Nudt5 ADP-sugar pyrophosphatase, Rattus norvegicus

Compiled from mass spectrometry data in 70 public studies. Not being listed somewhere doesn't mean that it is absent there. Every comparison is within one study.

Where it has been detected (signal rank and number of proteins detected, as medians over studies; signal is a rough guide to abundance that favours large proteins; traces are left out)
  heart primordium | no. 370 of 7200 (1 study)
  primitive heart tube | no. 460 of 7100 (1 study)
  INS-1 832/13 cells | no. 460 of 3200 (1 study)
  INS-1E cells | no. 830 of 6300 (2 studies, 800 to 850)
  NR8383 cells | no. 960 of 6000 (1 study)
  submandibular gland | no. 860 of 4700 (1 study)
  INS-1 cells | no. 970 of 5000 (1 study)
  spleen | no. 720 of 2600 (1 study)
  lung | no. 1100 of 5100 (3 studies, 680 to 1700)
  PC12 cells | no. 900 of 3600 (3 studies, 740 to 1900)
  trigeminal ganglion | no. 1000 of 4800 (1 study)
  oligodendrocyte precursor cells | no. 940 of 3400 (1 study)
  glomerulus | no. 1400 of 6200 (1 study)
  prostate | no. 1100 of 3900 (1 study)
  kidney tubules | no. 1500 of 5900 (1 study)
  astrocytes | no. 1200 of 3700 (1 study)
  thymus | no. 1300 of 3800 (1 study)
  lateral septum | no. 1300 of 3800 (1 study)
  cerebellar white matter | no. 1500 of 4900 (1 study)
  kidney | no. 1400 of 4000 (6 studies, 1000 to 1700)
  spinal cord | no. 1700 of 5500 (4 studies, 1600 to 3600)
  cochlea | no. 1000 of 2000 (1 study)
  liver | no. 1400 of 3400 (11 studies, middle half 1300 to 1700)
  cardiomyocyte-neuron co-culture | no. 1200 of 2500 (1 study)
  neurointermediate lobe of pituitary | no. 2200 of 7400 (2 studies, 2100 to 2300)
  cardiomyocytes | no. 1500 of 3500 (4 studies, 1000 to 1700)
  left atrium | no. 2000 of 5600 (1 study)
  urine | no. 1200 of 1900 (1 study)
  cerebellum molecular layer | no. 1900 of 5100 (1 study)
  right atrium | no. 2100 of 5700 (1 study)
  ovary | no. 1400 of 2400 (1 study)
  bone marrow mesenchymal stromal cells | no. 2500 of 7300 (1 study)
  heart | no. 2000 of 4300 (8 studies, middle half 1700 to 2400)
  heart left ventricle | no. 1800 of 3600 (2 studies, 1700 to 1900)
  right ventricle | no. 2200 of 5300 (1 study)
  testis | no. 1700 of 2900 (3 studies, 1300 to 2000)
  left ventricle | no. 2300 of 5400 (1 study)
  cultured neuronal cells | no. 2600 of 6300 (1 study)
  spermatocytes | no. 2200 of 4300 (1 study)
  Sertoli cells | no. 2300 of 4400 (1 study)
  brain | no. 1900 of 2800 (3 studies, 1800 to 3300)
  medial prefrontal cortex | no. 2300 of 4500 (1 study)
  spermatids | no. 2300 of 4200 (1 study)
  RCS cells | no. 2100 of 3400 (1 study)
  skeletal muscle | no. 2200 of 3400 (1 study)
  atrial cardiomyocytes | no. 2600 of 4400 (1 study)
  hippocampus | no. 3200 of 5600 (5 studies, 2000 to 3800)
  frontal cortex | no. 3300 of 5800 (2 studies, 2200 to 4500)

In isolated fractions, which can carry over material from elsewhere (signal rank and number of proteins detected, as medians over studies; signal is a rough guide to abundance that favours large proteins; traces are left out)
  INS-1E cells, cytoplasm | no. 520 of 6800 (1 study)

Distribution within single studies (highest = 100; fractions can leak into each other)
  lung 100, spleen 81, liver 62, kidney 60, down to brain 20
  lung 100, kidney 70, testis 45, skeletal muscle 30
  fractions of INS-1E cells: cytoplasm 100, whole 44, nucleus 2, membranes 1

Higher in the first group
  membrane-enriched fraction of rat L6 myoblast cell line differentiated into myotubes | 7-day myotubes vs undifferentiated myoblasts | 2× (n=3)

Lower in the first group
  colonic epithelial cells isolated from male Wistar Munich rats | bile acid diet (1% w/w, 10 days) vs control diet | 1.4× (n=5)

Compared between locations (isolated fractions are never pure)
  Rattus norvegicus | cardiac fibroblasts vs cardiomyocytes | quantified only in cardiomyocytes (n=3)
  femoral bone tissue of rats | defect callus with scaffold vs contralateral bone, diabetic rats, 21 days | 1.6× lower (n=4)
  Rattus norvegicus INS-1E cells | cytoplasm vs total lysate | 1.8× higher (n=3)
  Rattus norvegicus INS-1E cells | membrane fraction vs total lysate | 43× lower (n=3)
  Rattus norvegicus INS-1E cells | nucleus vs total lysate | 26× lower (n=3)
  Rattus norvegicus | liver vs brain | 2.8× higher (n=8, technical repeats)
  Rattus norvegicus | leg muscle vs kidney | 2× lower (n=4)